# Bos taurus TERF2IP Telomeric repeat-binding factor 2-interacting protein 1 [Q0VCT3]

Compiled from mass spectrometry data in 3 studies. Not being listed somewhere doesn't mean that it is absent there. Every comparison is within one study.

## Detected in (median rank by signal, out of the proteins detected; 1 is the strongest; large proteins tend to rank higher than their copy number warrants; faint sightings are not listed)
  testis [rank 1800 of 4400 (1 study)]
  blastocyst [rank 1400 of 2000 (1 study)]
  granulosa cells [rank 2800 of 4100 (1 study)]